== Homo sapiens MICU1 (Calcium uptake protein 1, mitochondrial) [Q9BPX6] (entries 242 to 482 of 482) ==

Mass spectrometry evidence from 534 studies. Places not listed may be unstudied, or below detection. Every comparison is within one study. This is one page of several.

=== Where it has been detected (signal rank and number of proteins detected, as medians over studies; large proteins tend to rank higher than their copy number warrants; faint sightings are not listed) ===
- vertebra; #3400 of 5700 (1 study)
- SCaBER cells; #3300 of 5400 (1 study)
- K029A cells; #3600 of 6300 (1 study)
- OCI-AML2 cells; #3500 of 6100 (1 study)
- EBC-1 cells; #3800 of 7100 (1 study)
- SKM-1 cells; #3500 of 6000 (1 study)
- SIG-M5 cells; #3400 of 5800 (1 study)
- iPSC-derived endothelial cells; #3700 of 6700 (1 study)
- gingival fibroblasts (Homo sapiens with Human alphaherpesvirus 1); #3200 of 5200 (1 study)
- endothelial colony forming cells; #4100 of 8300 (1 study)
- lung adenocarcinoma; #3100 of 4800 (2 studies, 560 to 5700)
- CD4+CCR6+ T cells; #3200 of 5000 (1 study)
- LGG275 astrocytoma cells; #3300 of 5300 (1 study)
- cardiac endothelial cells; #4200 of 8400 (1 study)
- KYSE-270 cells; #4100 of 8300 (1 study)
- neural progenitor cells; #3700 of 6700 (2 studies, 3500 to 4000)
- HT-1080 cells; #4200 of 8500 (2 studies, 3800 to 4600)
- K562 cells; #4000 of 7500 (10 studies, middle half 3300 to 4800)
- thoracic aorta; #3800 of 6800 (1 study)
- granulosa cells; #3100 of 4600 (1 study)
- SK-N-SH cells (Homo sapiens with Severe acute respiratory syndrome coronavirus 2); #3100 of 4600 (1 study)
- T-ALL cells; #4000 of 7500 (1 study)
- brain organoids (Homo sapiens with Oropouche virus); #3400 of 5200 (1 study)
- RC-K8 cells; #4100 of 7800 (1 study)
- T24 cells; #4100 of 7700 (2 studies, 3600 to 4600)
- cerebral cortex; #3500 of 5600 (3 studies, 3400 to 3700)
- Capan-2 cells; #3300 of 4900 (1 study)
- glioma stem cells; #4300 of 8500 (2 studies, 4200 to 4500)
- microglia; #4000 of 7200 (1 study)
- liver endothelial cells; #4300 of 8400 (1 study)
- lung endothelial cells; #4400 of 8500 (1 study)
- SK-N-BE(2)-C cells; #3300 of 4700 (1 study)
- ERα-CALUX cells; #3300 of 4700 (1 study)
- A431 cells; #4200 of 8000 (2 studies, 4000 to 4500)
- pancreatic stroma; #3500 of 5300 (1 study)
- peripheral blood leukemia cells; #3600 of 5600 (1 study)
- SK-MEL-147 cells; #4300 of 8000 (1 study)
- SH-SY5Y cells; #4400 of 8600 (8 studies, middle half 3800 to 4700)
- HEK293T cells; #3900 of 6700 (20 studies, middle half 3200 to 4800)
- colon mucosa; #3400 of 4900 (1 study)
- Panc-1 cells; #4400 of 8400 (3 studies, 2900 to 5100)
- CD34+ hematopoietic stem/progenitor cells; #4000 of 7000 (1 study)
- brain endothelial cells; #4400 of 8500 (1 study)
- IMR-90 cells; #4200 of 7500 (1 study)
- Huh7 cells (Homo sapiens with SARS coronavirus); #3900 of 6500 (1 study)
- kidney endothelial cells; #4500 of 8500 (1 study)
- aortic endothelial cells; #4500 of 8600 (1 study)
- HT-29 cells; #4500 of 8300 (4 studies, 3500 to 5500)
- SW480 cells; #4400 of 8200 (4 studies, 3300 to 5700)
- D283 Med cells; #4800 of 9600 (1 study)
- skull; #3500 of 5100 (1 study)
- pancreatic islets; #4100 of 6900 (1 study)
- pelvis bone marrow; #3600 of 5500 (1 study)
- HepG2 cells; #4400 of 7800 (11 studies, middle half 3100 to 4900)
- AML cells; #3800 of 6000 (3 studies, 3500 to 3900)
- ovarian tumor; #4500 of 8100 (2 studies, 4100 to 4800)
- placenta barrier model; #4100 of 7000 (1 study)
- tumor; #3900 of 6200 (1 study)
- MM6 cells; #3800 of 5900 (1 study)
- LPS141 cells; #4100 of 6600 (1 study)
- EOL-1 cells; #3800 of 5900 (1 study)
- RCC4 cells; #4000 of 6300 (1 study)
- SK-N-BE(2) cells; #4400 of 7600 (1 study)
- PSN1 cells; #4700 of 8900 (1 study)
- jejunal mucosa; #4000 of 6400 (1 study)
- cultured breast cell line; #4200 of 6900 (1 study)
- HMy2.C1R cells; #4400 of 7700 (1 study)
- H460 cells; #4100 of 6500 (1 study)
- differentiated neural progenitor cells; #3900 of 5900 (1 study)
- induced neurons; #4500 of 7600 (3 studies, 3300 to 4700)
- iPSC-derived cardiomyocytes; #4100 of 6500 (3 studies, 3800 to 5600)
- jejunal enteroids; #4200 of 6700 (1 study)
- PLB-985 cells; #4000 of 5900 (1 study)
- DLD-1 cells; #5000 of 9300 (2 studies, 4500 to 5500)
- iPSC-derived myoblasts; #3900 of 5700 (1 study)
- skin organoid epidermis; #4400 of 7100 (1 study)
- MEL202 R625G-DEG cells; #4600 of 7900 (1 study)
- AC16 cells; #4200 of 6500 (2 studies, 4000 to 4400)
- MOLM-13 cells; #4600 of 7600 (2 studies, 4000 to 5100)
- LNCaP AI cells; #4300 of 6700 (1 study)
- exocrine pancreas parenchyma; #4000 of 5900 (1 study)
- PC-3 cells; #4600 of 7600 (3 studies, 4100 to 5200)
- NCI-H1568 cells; #4500 of 7200 (1 study)
- cortical organoids; #4200 of 6100 (1 study)
- esophagus; #4200 of 6000 (1 study)
- NCI-H2030 cells; #4200 of 6200 (1 study)
- 1321N1 cells; #5600 of 11000 (1 study)
- BJ-5ta cells; #4300 of 6400 (1 study)
- MEG-01 cells; #4600 of 7300 (2 studies, 4500 to 4700)
- OVCAR-3 cells; #5000 of 8700 (2 studies, 4900 to 5100)
- Jurkat cells; #4700 of 7500 (5 studies, 3400 to 5000)
- cultured cancer cells; #4900 of 8300 (1 study)
- SU.86.86 cells; #4800 of 7900 (1 study)
- colon organoids; #4700 of 7500 (1 study)
- iPSC-derived cardiac cells; #4500 of 6800 (1 study)
- iPSC-derived neurons; #4900 of 8200 (2 studies, 4300 to 5600)
- synovial membrane; #4600 of 7000 (1 study)
- SW1990 cells; #4600 of 7000 (1 study)
- U1 cells (Homo sapiens with Human immunodeficiency virus 1); #4400 of 6400 (1 study)
- head and neck squamous cell carcinoma tumor; #5300 of 9200 (1 study)
- MV4-11 cells; #4500 of 6700 (5 studies, 2900 to 4800)
- iPSC-derived microglia; #4400 of 6500 (1 study)
- iPSC-derived macrophages; #5300 of 9100 (1 study)
- iPSC-derived neuronal cells; #4800 of 7600 (1 study)
- A673 cells; #4400 of 6300 (1 study)
- Huh7 cells; #4800 of 7400 (9 studies, middle half 3300 to 4900)
- medulloblastoma; #5100 of 8200 (1 study)
- SaOS-2 cells; #4700 of 7000 (1 study)
- WM239A cells; #4700 of 7200 (1 study)
- SK-MEL-2 cells; #4500 of 6600 (1 study)
- medulloblastoma tumor; #5100 of 8300 (1 study)
- QBI-293 cells; #4700 of 7000 (1 study)
- mesangial cells; #4700 of 6800 (1 study)
- OV81.2 cells; #4900 of 7200 (1 study)
- Ramos cells; #4800 of 6800 (1 study)
- SW1463 cells; #5400 of 8600 (1 study)
- VCaP cells; #4900 of 7100 (1 study)
- SK-MEL-28 cells; #6200 of 11000 (1 study)
- lymphoma cell lines; #5700 of 9100 (1 study)
- mobilized peripheral blood CD34+ cells; #5800 of 8300 (1 study)
- trophectoderm-like cells; #5900 of 8600 (1 study)

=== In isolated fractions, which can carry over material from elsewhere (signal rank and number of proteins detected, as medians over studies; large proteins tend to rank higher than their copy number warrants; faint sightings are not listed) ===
- HEK293 cells, mitochondria; #740 of 3400 (1 study)
- HEK293T cells, mitochondria; #710 of 2700 (1 study)
- fibroblasts, organelles; #1200 of 6700 (1 study)
- fibroblasts, organelles (Homo sapiens with Murine respirovirus); #1300 of 6700 (1 study)
- glioblastoma cells, mitochondria-associated membranes; #1400 of 7500 (1 study)
- fibroblasts, nucleus; #1700 of 6600 (1 study)
- fibroblasts, nucleus (Homo sapiens with Murine respirovirus); #1900 of 6600 (1 study)

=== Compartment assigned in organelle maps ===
- mitochondrion; U2OS cells, NCI-H1568 cells, NCI-H1975 cells, NCI-H2009 cells, NCI-H727 cells, Flp-In 293 cells, MRC-5 cells, fibroblasts, HFFF2 cells, liver, HEK293 cells, SGBS adipocytes, A549 cells

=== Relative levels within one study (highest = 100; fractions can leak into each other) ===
- thyroid cancer cells 100, biliary tract cancer cell lines 99, kidney cancer cell lines 59, ovary cancer cell lines 54, down to skin cancer cell lines 31
- HCC2157 cells 100, MDA-MB-468 cells 57, MDA-MB-231 cells 57, MDA-MB-453 cells 53, down to HCC1937 cells 43
- foreskin fibroblasts 100, induced pluripotent stem cells 69, embryoid bodies 51
- RKO cells 100, induced pluripotent stem cells 54, HT-29 cells 51
- MM1 cells 100, OCI-AML3 cells 71, PL-21 cells 64, SET-2 cells 58, down to THP-1 cells 17
- TMD5 cells 100, NALM-6 cells 86, HAL-01 cells 75, COG-LL-394h cells 74, down to MOLT-13 cells 39
- TT cells 100, KYSE-270 cells 79, SU.86.86 cells 48, COR-L24 cells 20
- HuH-1 cells 100, PH5CH hepatocytes 95, Hep3B cells 76, HLE cells 63, down to HuH-6 cells 36
- NCI-H1975 cells 100, MCF7 cells 82, BLM cells 75, A431 cells 64, down to Jurkat cells 38
- AsPC-1 cells 100, HPAC cells 92, Panc 10.05 cells 74, MIA PaCa-2 cells 61, down to PANC-1 cells 20
- astrocytes membranes 100, GIN31 cells membranes 55, GIN8 cells membranes 40, GIN28 cells membranes 35
- OVSAHO cells 100, IGROV1 cells 67, NIH:OVCAR-3 cells 34
- NOMO-1 cells 100, MOLM-16 cells 24, K562 cells 20
- fractions of MDA-MB-231 cells: motile vesicles 100, blebbisomes 55, large extracellular vesicles 30, small extracellular vesicles 4

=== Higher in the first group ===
- adrenocortical tumour vs normal adrenal tissue [adrenal gland tissue from children]: 1.6× (n=32)
- osteogenic induction for 14 days vs growth medium (day 0), mock control cells [human ASC/TERT1 adipose-derived mesenchymal stem cells carrying an empty vector]: 1.9× (n=3)
- osteogenic induction for 14 days vs growth medium (day 0), control shRNA cells [human ASC/TERT1 adipose-derived mesenchymal stem cells carrying a control shRNA vector]: 1.9× (n=3)
- triple-negative breast tumor vs matched adjacent non-tumor tissue [surgically resected breast tissue from patients with triple-negative breast cancer]: 1.9× (n=9)
- doxycycline-induced EWSR1-FLI1 knockdown vs untreated [human CHLA-10 Ewing sarcoma cells with doxycycline-inducible EWSR1-FLI1 shRNA]: 1.6× (n=3)
- cortical organoids (IDMA medium) vs undifferentiated iPSCs [10-week cortical organoids differentiated from human induced pluripotent stem cells vs human induced pluripotent stem cells (UCLiOO017-A-1 line)]: 2.3× (n=3)
- cortical organoids (BrainPhys medium) vs undifferentiated iPSCs [10-week cortical organoids differentiated from human induced pluripotent stem cells vs human induced pluripotent stem cells (UCLiOO017-A-1 line)]: 2.2× (n=3)
- neoplastic parenchyma vs histologically healthy acinar parenchyma [microdissected parenchymal regions of pancreas from pancreatic ductal adenocarcinoma patients]: 6.2× (n=9)
- 5 µM FRB44 vs untreated [patient-derived GNS166 glioma stem cells cultured as adherent neural stem cell cultures]: 1.6× (n=4)
- 5 µM FRB56 vs untreated [patient-derived GNS166 glioma stem cells cultured as adherent neural stem cell cultures]: 1.6× (n=4)
- YME1L siRNA vs control siRNA, in wild type [mitochondria isolated from human HEK293 cells]: 1.6× (n=3)
- chronic heat stress 39 °C for 4 days vs 37 °C, wild type [human HEK293T cells]: 1.6× (n=3)
- venetoclax-azacitidine resistant subline vs parental [human HL-60 acute myeloid leukemia cells]: 1.8× (n=4)
- day 60 vs day 5 of maturation, cTnC D65A mutant [human iPSC-derived cardiomyocytes]: 3.2× (n=3)
- day 13 of differentiation vs day 0 iPSCs [human Ff-I01 iPSCs differentiated into hepatocyte-like cells in 2D culture]: 1.4× (n=3)
- day 17 of differentiation vs day 0 iPSCs [human Ff-I01 iPSCs differentiated into hepatocyte-like cells in 2D culture]: 2.1× (n=2)
- day 21 of differentiation vs day 0 iPSCs [human Ff-I01 iPSCs differentiated into hepatocyte-like cells in 2D culture]: 2× (n=3)
- basal-out suspension culture vs Matrigel culture, both in differentiation medium for 6 days [human jejunal enteroids derived from adult stem cells]: 2.5× (n=4)
- apical-out suspension culture vs Matrigel culture, both in differentiation medium for 6 days [human jejunal enteroids derived from adult stem cells]: 2.4× (n=4)
- differentiation day 2 (48 h) vs proliferating myoblasts (day -1) [immortalized human KM155C25 skeletal muscle satellite cells]: 1.4× (n=3)
- differentiation day 3 (72 h) vs proliferating myoblasts (day -1) [immortalized human KM155C25 skeletal muscle satellite cells]: 1.5× (n=3)
- differentiation day 4 (96 h) vs proliferating myoblasts (day -1) [immortalized human KM155C25 skeletal muscle satellite cells]: 1.7× (n=3)
- hepatocellular carcinoma tumor vs adjacent non-tumor tissue [liver tissue from patients with hepatocellular carcinoma]: 2.2× (n=124)
- hepatocellular carcinoma tumor vs adjacent non-tumorous liver [immune cell-depleted cell pellets (tumor, hepatocyte and stromal cells) from liver tissue of patients with hepatocellular carcinoma]: 3.4× (n=29)
- doxycycline-induced EWSR1-FLI1 knockdown vs untreated [human MHH-ES-1 Ewing sarcoma cells with doxycycline-inducible EWSR1-FLI1 shRNA]: 2.1× (n=3)
- CAF-induced MDSC vs immature dendritic cells [monocyte-derived myeloid cells from healthy human blood donors]: quantified only in CAF-induced MDSC (n=3)
- IGF1 supplementation vs none, day 8 of differentiation [primary human myotubes differentiated in culture from skeletal muscle myoblasts in serum-free medium]: 1.5× (n=4)
- IGF1 supplementation vs none, day 9 of differentiation [primary human myotubes differentiated in culture from skeletal muscle myoblasts in serum-free medium]: 1.9× (n=4)
- IGF1 supplementation vs none, day 10 of differentiation [primary human myotubes differentiated in culture from skeletal muscle myoblasts in serum-free medium]: 1.6× (n=4)
- day 10 vs day 1 of differentiation, with IGF1 [primary human myotubes differentiated in culture from skeletal muscle myoblasts in serum-free medium]: 1.9× (n=4)
- day 59 duct-like organoids vs day 13 pancreatic progenitors [pancreatic cells differentiated in vitro from human embryonic stem cell line HUES8]: 1.5× (n=3)
- 10 µM TBBPS vs DMSO (8 days) [in vitro differentiated human SGBS adipocytes]: 1.5× (n=4)
- retinoic acid in 10% FBS for 6 days vs undifferentiated [human SH-SY5Y neuroblastoma cells]: 2.1× (n=3)
- SW620 vs SW480 cells [human SW620 colorectal adenocarcinoma cells vs human SW480 colorectal adenocarcinoma cells]: 1.7× (n=3)
- PMA-differentiated M0 macrophages vs undifferentiated THP-1 monocytes [PMA-differentiated human THP-1 macrophages vs human THP-1 cells]: 3.1× (n=3)
- TBXT-inhibiting DARPin D4 vs control DARPin E3_5, both with non-targeting sgRNA [human UM-Chor1 chordoma cells expressing Cas9]: 1.6× (n=3)
- TBXT-inhibiting DARPin D4 vs control DARPin E3_5, both with IGFBP3 knockout [human UM-Chor1 chordoma cells expressing Cas9]: 1.5× (n=3)

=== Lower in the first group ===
- 22Rv1 prostate cancer cells vs benign RWPE-1 cells, both in MEM [human 22Rv1 prostate cancer cells vs human RWPE-1 benign prostate epithelial cells]: 2.3× (n=3)
- SARS-CoV-2 infection (24 h) vs mock [human Calu-3 cells]: 1.5× (n=3)
- day 70 vs day 0 of differentiation [human cerebral organoids derived from stem cells]: 1.7× (n=4)
- day 120 vs day 0 of differentiation [human cerebral organoids derived from stem cells]: 1.8× (n=4)
- colorectal cancer vs adenoma [colorectal carcinoma tissue vs colorectal adenoma tissue]: 1.6× (n=30)
- embryoid bodies vs iPSCs [embryoid bodies differentiated from human hi12 iPSCs vs human hi12 induced pluripotent stem cells]: 1.4× (n=3)
- ATP5MG-tFT vs ILE-Deg-tFT expression [human HEK293 Flp-In T-REx cells]: 1.6× (n=4)
- cycloheximide (100 µg/ml, 24 h) vs DMSO [human HEK293 cells]: 1.3× (n=3)
- MFN2 knockout vs wild type [human HEK293 cells]: 1.5× (n=5)
- doxycycline-induced SPG7 E409Q vs uninduced (DMSO) [human HEK cells with inducible His-tagged SPG7]: 2.3× (n=5)
- MG132 vs DMSO in complete medium [human HEK293T cells]: 3.1× (n=4)
- MG132 vs DMSO in cysteine-free medium [human HEK293T cells]: 2.3× (n=4)
- 25 µM mitragynine (24 h) vs DMSO vehicle [human HT-29 colorectal adenocarcinoma cells]: quantified only in vehicle control (n=5)
- 50 µM mitragynine (24 h) vs DMSO vehicle [human HT-29 colorectal adenocarcinoma cells]: quantified only in vehicle control (n=5)
- Zika virus infection vs mock, in empty-vector control cells [human Huh7.5 hepatoma cells transduced with lentivirus]: 2.3× (n=4)
- day 8 vs day 0 of neuronal differentiation [H9 human embryonic stem cells differentiating into induced neurons by NGN2 induction]: 1.3× (n=2)
- day 10 vs day 0 of neuronal differentiation [H9 human embryonic stem cells differentiating into induced neurons by NGN2 induction]: 1.3× (n=2)
- iPSC 201B7 vs parental dermal fibroblasts [human induced pluripotent stem cells 201B7 vs human dermal fibroblasts HDF1388 in culture]: 1.8× (n=3)
- lesional psoriasis skin vs healthy control skin [laser-microdissected inner epidermis (excluding stratum corneum) of human skin biopsies]: 3.2× (n=8)
- day 3 vs day 0 of doxycycline-induced NGN3 differentiation [human NGN3-inducible iPSC-derived neurons (NGN3m line) differentiated in culture]: 1.6× (n=3)
- ATP6V1E1 knockdown vs non-targeting control [lysosomes isolated by Lyso-IP from human K562 CRISPRi cells (total lysosomal extract)]: 1.4× (n=3)
- hepatocellular carcinoma vs intrahepatic cholangiocarcinoma on normal liver [fresh-frozen tumour tissue from patients with liver or bile duct cancers]: 2× (n=6)
- LNCaP prostate cancer cells vs benign RWPE-1 cells, both in MEM [human LNCaP prostate cancer cells vs human RWPE-1 benign prostate epithelial cells]: 1.7× (n=3)
- squamous cell carcinoma vs adenocarcinoma [early-stage non-small cell lung cancer tumours]: 1.3× (n=32)
- large cell neuroendocrine carcinoma vs adenocarcinoma [early-stage non-small cell lung cancer tumours]: 1.4× (n=10)
- long-term estrogen-deprived (LTED) vs parental, both serum-starved and unstimulated [human MCF7 breast cancer cells]: 2.2× (n=3)
- TR-57 (150 nM, 48 h) vs DMSO vehicle [human MDA-MB-231 triple-negative breast cancer cells]: 2× (n=11)
- PC3 prostate cancer cells vs benign RWPE-1 cells, both in MEM [human PC3 prostate cancer cells vs human RWPE-1 benign prostate epithelial cells]: 3.3× (n=3)
- STAU1 knockdown vs control [human RD embryonal rhabdomyosarcoma cells]: 2× (n=3)
- differentiated vs undifferentiated, wild type [human SH-SY5Y neuroblastoma cells]: 2.1× (n=3)
- 500 nM decitabine vs untreated [human SKOV3-IP1 ovarian cancer cells]: 2.1× (n=3)
- reconditioning with whole blood vs decellularized [tissue-engineered human veins]: 1.5× (n=15)

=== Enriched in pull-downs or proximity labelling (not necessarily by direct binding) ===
- LNA phosphorothioate SSO pull-down vs beads alone [streptavidin bead pull-downs from lysates of differentiated human KM571 muscle cells]: quantified only in LNA SSO (n=3)
- 2'MOE phosphorothioate SSO pull-down vs beads alone [streptavidin bead pull-downs from lysates of differentiated human KM571 muscle cells]: quantified only in 2'MOE SSO (n=3)
- tcDNA phosphorothioate SSO pull-down vs beads alone [streptavidin bead pull-downs from lysates of differentiated human KM571 muscle cells]: quantified only in tcDNA SSO (n=3)
- tcDNA TSB-C1 pull-down vs beads alone [streptavidin bead pull-downs from lysates of differentiated human KM571 muscle cells]: quantified only in tcDNA TSB-C1 (n=3)
- tcDNA TSB-T3 pull-down vs beads alone [streptavidin bead pull-downs from lysates of differentiated human KM571 muscle cells]: quantified only in tcDNA TSB-T3 (n=3)
- GFP-METTL9 pull-down vs GFP alone [GFP-Trap pull-downs from human HEK-293 T-REx Flp-In cells]: quantified only in GFP-METTL9 (n=3)
- MICU1-BioID2 with biotin vs BioID2 alone with biotin [streptavidin pull-downs of biotinylated proteins from MICU1-knockout human HEK293 cells expressing MICU1-BioID2 vs streptavidin pull-downs of biotinylated proteins from MICU1-knockout human HEK293 cells expressing BioID2 alone]: quantified only in MICU1-BioID2 (n=2)
- FLAG-TOM20 pull-down vs control pull-down [anti-FLAG pull-downs of mitochondria from human HEK293 Flp-In T-REx cells]: 3.1× (n=4)
- HA-ALR pull-down vs mock pull-down [anti-HA immunoprecipitates from human HEK293 Flp-In T-REx cells lysed under native conditions]: quantified only in ALR-HA (n=4)
- HA-ALR pull-down vs mock pull-down [anti-HA immunoprecipitates from human HEK293 Flp-In T-REx cells lysed under denaturing conditions]: quantified only in ALR-HA (n=4)
- MIA40-Strep pull-down vs mock control pull-down [Strep pull-downs from human HEK Flp-In T-REx cells expressing MIA40-Strep vs Strep pull-downs from human HEK Flp-In T-REx cells expressing no bait (mock)]: quantified only in MIA40-Strep (n=8)
- AFG3L2-His pull-down vs cells without His-tagged bait [anti-His pull-downs from human HEK293T Flp-In T-REx cells after DSP cross-linking and digitonin lysis]: 3.4× (n=4)
- AFG3L2 E408Q-His pull-down vs cells without His-tagged bait [anti-His pull-downs from human HEK293T Flp-In T-REx cells after DSP cross-linking and digitonin lysis]: 3.7× (n=4)
- PRICKLE3 miniTurboID vs miniTurboID alone [streptavidin pull-downs of biotinylated proteins from human HEK293 T-REx cells expressing miniTurboID-V5]: 3.6× (n=5)
- StcE E447D pull-down vs unenriched lysate [StcE E447D mucin pull-downs from human K562 leukemia cell lysate vs human K562 leukemia cell lysate]: 13× (n=3)
- TMEM9B-AS1 RNA pull-down vs negative control RNA pull-down [RNA pull-downs from differentiated primary human skeletal muscle myotubes]: quantified only in TMEM9B-AS1 RNA (n=3)
- OP-1 probe (10 µM) vs null probe (20 µM) [biotin-azide Neutravidin pull-downs of photo-crosslinked probe-labelled proteins from human SJSA-1 cells]: quantified only in OP-1 probe (n=4)
- probe PP-2 vs parent compound without probe [biotin-neutravidin enrichments of photo-crosslinked, clicked proteins from human SJSA-1 osteosarcoma cells]: quantified only in probe (n=4)

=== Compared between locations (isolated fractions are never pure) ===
- nucleus vs cytosol, resting cells [Homo sapiens CD4+ T cells]: 3.1× higher (n=3)
- membrane/organelle fraction vs cytosol, resting cells [Homo sapiens CD4+ T cells]: 3.3× higher (n=3)
- nucleus vs cytoplasm in mock-infected cells [Homo sapiens cultured cells]: 6.7× higher (n=4)
- FOXJ1-positive vs FOXJ1-negative epithelium [laser-microdissected epithelial cells from human fallopian tube lesions and high-grade serous carcinoma]: 1.8× higher (n=25)
- fibroblasts vs iPSCs [Homo sapiens]: 1.5× higher (n=3)
- nuclear vs cytoplasmic fraction, mock-infected [Homo sapiens foreskin fibroblasts]: 2.5× higher (n=3)
- hepatic stellate cells vs hepatocytes [Homo sapiens]: quantified only in Stellate cells (n=3)
- HepG2 cells vs PH5CH hepatocytes [Homo sapiens]: 1.7× lower (n=3)
- MoVes vs small EVs [extracellular vesicles from human MDA-MB-231 breast cancer cells]: 28× higher (n=3)
- ductal organoids vs exocrine tissue [Homo sapiens]: 3.8× higher (n=2)
- RKO cells vs iPSCs [Homo sapiens]: 1.9× higher (n=3)